Escherichia coli cydC, Glutathione/L-cysteine transport system ATP-binding/permease protein CydC

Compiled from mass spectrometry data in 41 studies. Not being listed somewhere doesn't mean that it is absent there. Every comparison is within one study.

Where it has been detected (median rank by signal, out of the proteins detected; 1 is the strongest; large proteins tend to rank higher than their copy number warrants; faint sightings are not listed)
- cultured cells (Escherichia coli with Piromyces finnis); rank 760 of 1600 (1 study)
- cultured cells; rank 1000 of 2000 (33 studies, middle half 870 to 1200)
- biofilm; rank 1300 of 2400 (1 study)
- cultured cells (Escherichia coli with Escherichia virus T7); rank 1900 of 2700 (1 study)

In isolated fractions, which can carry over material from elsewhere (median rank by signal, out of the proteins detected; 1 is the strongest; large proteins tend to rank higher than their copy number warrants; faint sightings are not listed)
- cultured cells, protein aggregates; rank 210 of 2400 (1 study)
- cultured cells, membrane vesicles, gradient fraction 4; rank 210 of 2000 (1 study)
- cultured cells, membrane vesicles, gradient fraction 3; rank 200 of 1600 (1 study)
- cultured cells, membrane vesicles, gradient fraction 5; rank 250 of 2000 (1 study)
- cultured cells, membrane vesicles, gradient fraction 6; rank 320 of 2000 (1 study)
- cultured cells, membranes; rank 290 of 1600 (2 studies, 220 to 370)
- cultured cells, membrane vesicles, gradient fraction 7; rank 420 of 2000 (1 study)
- cultured cells, membrane vesicles, gradient fraction 11; rank 460 of 1900 (1 study)
- cultured cells, insoluble fraction; rank 460 of 1900 (1 study)
- cultured cells, membrane vesicles, gradient fraction 8; rank 550 of 2000 (1 study)

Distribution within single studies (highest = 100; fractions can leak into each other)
- fractions of cultured cells: membrane vesicles, gradient fraction 4 100, membrane vesicles, gradient fraction 3 90, membrane vesicles, gradient fraction 5 81, membrane vesicles, gradient fraction 6 60, down to membrane vesicles 31
- fractions of cultured cells: Tris/Triton X-100-soluble fraction 100, Tris/SDS-soluble fraction 57

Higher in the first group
- hfq deletion vs wild type [Escherichia coli K-12 MG1655 cells grown in Gutnick minimal medium and nitrogen-starved for 24 h]: 1.3x (n=3)

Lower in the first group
- 90 min outgrowth vs stationary phase (0 min) [Escherichia coli K-12 cells growing in LB]: 2.5x (n=2)
- early stationary phase vs exponential phase [Escherichia coli K-12 DH5α cells grown in M9LB medium]: 1.6x (n=3)
- 0.5 mM IPTG vs no IPTG, phaB plasmid [engineered E. coli strain MX203 cultures]: quantified only in phaB uninduced (n=3)

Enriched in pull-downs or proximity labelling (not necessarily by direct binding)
- PL6 probe enrichment vs DMSO [probe-labelled proteins enriched from live Escherichia coli K12 ΔpdxJ cells]: 2.2x (n=3)

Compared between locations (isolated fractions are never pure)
- Tris/Triton X-100-soluble fraction vs Tris-soluble fraction [Escherichia coli K-12 MG1655 cells grown in LB to early stationary phase]: quantified only in Triton-soluble (n=3)
- Tris/SDS-soluble fraction vs Tris-soluble fraction [Escherichia coli K-12 MG1655 cells grown in LB to early stationary phase]: quantified only in SDS-soluble (n=3)